Title: Rattus norvegicus Foxk1 Forkhead box protein K1

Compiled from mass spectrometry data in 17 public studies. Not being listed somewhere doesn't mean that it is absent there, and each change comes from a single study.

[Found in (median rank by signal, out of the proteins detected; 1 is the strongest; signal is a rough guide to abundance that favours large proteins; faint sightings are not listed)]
INS-1 cells	rank 1600 of 5000 (1 study)
spermatocytes	rank 2500 of 4300 (1 study)
PC12 cells	rank 2500 of 3900 (1 study)
frontal cortex	rank 3300 of 6700 (1 study)
spermatids	rank 2600 of 4200 (1 study)
INS-1E cells	rank 4300 of 10000 (1 study)
NR8383 cells	rank 3400 of 6000 (1 study)
heart	rank 3700 of 6500 (2 studies, 3600 to 3800)
neurointermediate lobe of pituitary	rank 4200 of 7300 (2 studies, 3900 to 4500)
bone marrow mesenchymal stromal cells	rank 4400 of 7300 (1 study)
cultured neuronal cells	rank 4200 of 6300 (1 study)
hippocampus	rank 4900 of 8500 (2 studies, 4800 to 5100)
primitive heart tube	rank 4900 of 7100 (1 study)

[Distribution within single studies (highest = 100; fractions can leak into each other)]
fractions of INS-1E cells: cytoplasm 100, whole 48, membranes 39, nucleus 21

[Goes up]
bile acid diet (1% w/w, 10 days) vs control diet — colonic epithelial cells isolated from male Wistar Munich rats — 1.3x (n=5)

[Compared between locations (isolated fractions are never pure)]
cytoplasm vs total lysate — Rattus norvegicus INS-1E cells — 1.6x higher (n=3)
nucleus vs total lysate — Rattus norvegicus INS-1E cells — 2.3x lower (n=3)

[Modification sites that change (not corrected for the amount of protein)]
S122 phosphorylation (D3ZU55): aripiprazole vs untreated — differentiated rat L6 myotubes — 2.1x lower (n=4)
S122 phosphorylation (D3ZU55): hyperosmotic stress vs untreated — differentiated rat L6 myotubes — 2.5x higher (n=3)
S126 phosphorylation (D3ZU55): DNP vs untreated — differentiated rat L6 myotubes — 2.2x lower (n=4)
S126 phosphorylation (D3ZU55): hyperosmotic stress vs untreated — differentiated rat L6 myotubes — 2.4x higher (n=3)
S140 phosphorylation (D3ZU55): hyperosmotic stress vs untreated — differentiated rat L6 myotubes — 2.7x higher (n=3)
S311 phosphorylation (D3ZU55): DNP vs untreated — differentiated rat L6 myotubes — 2.1x lower (n=4)